# Mus musculus Hepacam Hepatic and glial cell adhesion molecule

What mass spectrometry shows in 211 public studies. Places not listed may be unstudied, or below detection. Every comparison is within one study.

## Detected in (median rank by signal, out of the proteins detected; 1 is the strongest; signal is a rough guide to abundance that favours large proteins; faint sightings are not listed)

  spinal cord stem cell cultures	rank 310 of 4900 (1 study)
  corpus callosum	rank 630 of 5100 (2 studies, 280 to 970)
  cerebellum	rank 550 of 3400 (13 studies, middle half 380 to 950)
  hypothalamus	rank 760 of 5000 (8 studies, middle half 710 to 940)
  brainstem	rank 800 of 5000 (2 studies, 670 to 940)
  frontal cortex	rank 780 of 4200 (3 studies, 480 to 2100)
  spinal cord	rank 690 of 3300 (6 studies, 390 to 1000)
  astrocytes	rank 1000 of 6800 (2 studies, 740 to 1300)
  thalamus	rank 900 of 5200 (2 studies, 610 to 1200)
  dentate gyrus	rank 780 of 3800 (2 studies, 570 to 990)
  Purkinje cells	rank 680 of 2600 (1 study)
  striatum	rank 900 of 4700 (9 studies, middle half 840 to 1000)
  ventral tegmental area	rank 750 of 3200 (1 study)
  suprachiasmatic nucleus	rank 540 of 1500 (1 study)
  mixed forebrain culture	rank 840 of 3300 (1 study)
  neural stem cells	rank 940 of 4000 (1 study)
  hippocampus	rank 980 of 4200 (45 studies, middle half 840 to 1300)
  hippocampal graft (Homo sapiens with Mus musculus)	rank 1400 of 7600 (1 study)
  medial forebrain bundle	rank 630 of 1500 (1 study)
  ventral mesencephalon	rank 640 of 1500 (1 study)
  brain	rank 1100 of 4400 (45 studies, middle half 900 to 1400)
  caudate putamen	rank 680 of 1500 (1 study)
  hippocampal neurons	rank 1600 of 7300 (2 studies, 1100 to 2000)
  forebrain	rank 1300 of 4700 (2 studies, 940 to 1600)
  medial prefrontal cortex	rank 910 of 2400 (1 study)
  cerebral cortex	rank 1400 of 4800 (14 studies, middle half 960 to 1600)
  brain endothelial cells	rank 1400 of 4900 (4 studies, 940 to 1800)
  cortex	rank 1400 of 4200 (3 studies, 1300 to 1700)
  cortico-hippocampal neurons	rank 1500 of 3800 (1 study)
  nucleus accumbens	rank 990 of 1700 (4 studies, 700 to 1000)
  cerebral microvessels	rank 1200 of 2300 (1 study)
  circle of Willis	rank 1600 of 4000 (1 study)
  hippocampal slice culture	rank 1000 of 1800 (1 study)
  sciatic nerve	rank 2000 of 6400 (5 studies, 1500 to 2700)
  cerebrospinal fluid	rank 1100 of 2100 (2 studies)
  prefrontal cortex	rank 1900 of 5600 (4 studies, 900 to 2600)
  cortical astrocytes	rank 1600 of 3900 (2 studies, 620 to 2600)
  motor cortex	rank 1200 of 2100 (1 study)
  cortical cultures	rank 1800 of 4200 (1 study)
  dorsal root ganglion	rank 2600 of 7900 (3 studies, 2000 to 3000)
  cortical cultures (Mus musculus with Human alphaherpesvirus 1)	rank 2000 of 4100 (1 study)
  cortical GFP-negative cells	rank 2100 of 4700 (1 study)
  olfactory bulb	rank 1900 of 3600 (3 studies, 460 to 2200)
  hippocampal CA pyramidal cell layer	rank 2200 of 3800 (1 study)
  spinal cord neural stem cells	rank 2800 of 5400 (1 study)
  dentate gyrus granule cell layer	rank 2400 of 3700 (1 study)
  microglia	rank 4100 of 7200 (4 studies, 3400 to 4300)
  cortical neurons	rank 3500 of 5100 (2 studies, 2300 to 4700)
  retina	rank 4300 of 7300 (1 study)
  spinal cord macrophages	rank 4700 of 8400 (1 study)

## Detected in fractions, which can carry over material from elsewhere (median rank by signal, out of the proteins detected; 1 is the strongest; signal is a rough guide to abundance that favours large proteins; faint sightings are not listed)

  cerebellum, synaptic membranes	rank 79 of 3000 (1 study)
  brain and spinal cord, myelin	rank 160 of 4400 (1 study)
  hippocampus, synaptic membranes	rank 220 of 2900 (1 study)
  striatum, synaptic membranes	rank 260 of 2700 (2 studies, 220 to 300)
  prefrontal cortex, synaptic membranes	rank 340 of 3100 (1 study)
  brain, myelin	rank 240 of 1100 (2 studies, 180 to 300)
  striatum, synaptosomes	rank 650 of 7800 (1 study)
  brain, membranes	rank 480 of 3900 (3 studies, 460 to 610)
  brain, synaptoneurosomes	rank 500 of 4300 (1 study)
  hippocampus, synaptosomes	rank 540 of 4800 (5 studies, 380 to 710)
  cerebral cortex, synaptosomes	rank 760 of 6400 (2 studies, 750 to 780)
  brain, extracellular vesicles	rank 440 of 2100 (3 studies, 240 to 530)
  brain, mitochondria	rank 480 of 2400 (1 study)
  hippocampus, P2 membrane fraction	rank 530 of 2900 (1 study)
  cerebral cortex, synaptoneurosomes	rank 850 of 5500 (2 studies, 660 to 1000)
  inferior colliculus, synaptosome-enriched P2 fraction	rank 810 of 4700 (1 study)
  synaptosomes	rank 650 of 3000 (1 study)
  forebrain, integral membranes	rank 530 of 1900 (1 study)
  hippocampus, FACS-sorted mossy fiber synaptosomes	rank 600 of 2400 (1 study)
  brain microvessels, microvascular fragments	rank 1200 of 9100 (1 study)
  brain, synaptic vesicles	rank 680 of 3100 (1 study)
  frontal cortex, synaptosomes	rank 670 of 2800 (1 study)
  spinal cord, insoluble fraction	rank 790 of 3800 (1 study)
  cerebral cortex, cytosol	rank 1600 of 8200 (1 study)
  hippocampus, cytosol	rank 2100 of 7800 (1 study)

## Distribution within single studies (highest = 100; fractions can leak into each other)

  brain 100, liver 16, kidney 11
  brain 100, liver 13, kidney 13
  brain 100
  dorsal spinal cord 100, sciatic nerve 16, dorsal root ganglion 11, paw skin 2

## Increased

  4 weeks vs 1 week of age, in brain of C57BL/6J mice: 3.8-fold (n=9)
  oxaliplatin (50 uM, 48 h) vs vehicle, in cultured dorsal root ganglion explants of adult wild-type mice: 1.5-fold (n=4)
  APP NL-G-F knock-in vs wild type, 12 months old, in CD11b-positive microglia isolated from cerebrum of mice: 1.5-fold (n=3)

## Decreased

  heterozygous Chchd10 mutant knock-in vs wild type, in heart tissue of mice: 1.4-fold (n=4)
  spared nerve injury vs sham surgery, 14 days after, in sciatic nerve of 4-week-old male mice: 1.7-fold (n=6)

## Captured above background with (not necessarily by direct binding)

  astrocyte TurboID pull-down vs tdTomato control pull-down, both PBS-injected, in streptavidin pull-downs of biotinylated proteins from cortex of adult mice with astrocyte-specific AAV expression: 3.3-fold (n=3)
  astrocyte TurboID endfoot pull-down vs tdTomato control pull-down, both PBS-injected, in streptavidin pull-downs of biotinylated proteins from isolated cortical blood vessels of adult mice with astrocyte-specific AAV expression: 3.7-fold (n=3)
  astrocyte TurboID endfoot pull-down vs tdTomato control pull-down, both LPS-injected, in streptavidin pull-downs of biotinylated proteins from isolated cortical blood vessels of adult mice with astrocyte-specific AAV expression: 4.3-fold (n=3)
  Nex-TurboID vs wild type without TurboID, in streptavidin pull-downs of biotinylated proteins from brain of adult mice: 2.7-fold (n=3)
  Aldh1l1-TurboID astrocyte pull-down vs no-TurboID control pull-down, in streptavidin pull-downs from cortex of adult mice: quantified only in astrocyte TurboID (n=5)

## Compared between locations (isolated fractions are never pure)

  brain capillary fraction vs whole brain lysate, in Mus musculus: 1.8-fold lower (n=4)
  isolated brain endothelial cells vs full brain tissue, in Mus musculus: 2.1-fold lower (n=4)
  cerebellum vs hippocampus, males, in Mus musculus synaptic membranes: 1.6-fold higher (n=4)
  GFP-positive interneurons vs GFP-negative cells, both sham, in Mus musculus: 2.7-fold lower (n=6)
  dorsal spinal cord vs dorsal root ganglia, in Mus musculus: 9-fold higher (n=6)
  kidney vs brain, in Mus musculus: 8.8-fold lower (n=2)
  kidney vs brain, in Mus musculus: 7.8-fold lower (n=2)
  liver vs brain, in Mus musculus: 6.2-fold lower (n=2)
  liver vs brain, in Mus musculus: 7.5-fold lower (n=2)

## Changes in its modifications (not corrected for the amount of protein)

  S301 phosphorylation (Q640R3): pilocarpine-induced status epilepticus vs mock treatment, both 4 h after, diazepam given to both, in hippocampus of adult male C57BL/6N mice: 1.3-fold lower (n=4)
  S321 phosphorylation (Q640R3): P301S (PS19) tauopathy model vs wild type, in brain (anterior left hemisphere) of mice: 1.7-fold higher (n=4)
  S359 phosphorylation (Q640R3): TrkC D240A;D242A knock-in vs wild type, in hippocampus of 4-week-old mice: 1.5-fold lower (n=4)
  S366+S370 phosphorylation (Q640R3): TrkC D240A;D242A knock-in vs wild type, in cortex of 4-6 week-old mice: 1.5-fold higher (n=4)
  S370 phosphorylation (Q640R3): TrkC D240A;D242A knock-in vs wild type, in hippocampus of 4-week-old mice: 1.4-fold higher (n=4)